## Apical junction component 1 homolog (Ajm1) in Rattus norvegicus [D3ZTF0]

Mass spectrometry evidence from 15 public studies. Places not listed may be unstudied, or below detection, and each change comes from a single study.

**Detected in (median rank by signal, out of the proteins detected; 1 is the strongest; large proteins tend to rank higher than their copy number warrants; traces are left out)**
- cerebellum molecular layer	#730 of 5100 (1 study)
- frontal cortex	#1300 of 6700 (1 study)
- medial prefrontal cortex	#1200 of 4500 (1 study)
- cerebellar white matter	#1400 of 4900 (1 study)
- nucleus accumbens	#2100 of 5900 (2 studies, 1900 to 2200)
- brain	#1800 of 3900 (3 studies, 1300 to 2100)
- medial amygdala	#1900 of 4500 (1 study)
- hippocampus	#2100 of 5200 (6 studies, 1600 to 2300)
- neocortex	#2100 of 3300 (1 study)
- INS-1E cells	#6500 of 10000 (1 study)

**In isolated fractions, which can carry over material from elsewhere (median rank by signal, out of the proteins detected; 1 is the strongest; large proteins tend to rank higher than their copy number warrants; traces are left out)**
- frontal cortex, synaptosomes	#1100 of 6700 (1 study)
- INS-1E cells, nucleus	#1700 of 9300 (1 study)

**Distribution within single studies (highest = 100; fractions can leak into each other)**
- fractions of INS-1E cells: nucleus 100, whole 6, membranes 5, cytoplasm 3

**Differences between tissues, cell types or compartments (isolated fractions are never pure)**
- nucleus vs total lysate — Rattus norvegicus INS-1E cells — 15× higher (n=3)